**Bordetella pertussis engB (Probable GTP-binding protein EngB) [Q7VTA1]**

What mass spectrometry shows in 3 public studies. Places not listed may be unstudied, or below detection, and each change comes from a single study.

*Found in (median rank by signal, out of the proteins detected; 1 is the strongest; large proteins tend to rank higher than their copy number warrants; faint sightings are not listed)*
* cultured cells | rank 790 of 1900 (2 studies, 600 to 980)

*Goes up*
* Bordetella pertussis Tohama I cultured in Steiner-Scholte medium | hfq deletion vs wild type, both in iron-depleted medium | 1.6-fold (n=4)
* Bordetella pertussis Tohama I cultured in Steiner-Scholte medium | iron-depleted vs iron-replete medium, hfq mutant | 2.1-fold (n=4)